**TG 10:0_15:0_18:2**

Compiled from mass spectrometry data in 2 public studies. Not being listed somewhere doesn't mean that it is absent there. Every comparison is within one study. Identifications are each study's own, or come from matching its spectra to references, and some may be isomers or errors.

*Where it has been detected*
white adipose tissue (Homo sapiens)	1 study
inguinal adipose tissue (Mus musculus)	1 study
perigonadal adipose tissue (Mus musculus)	1 study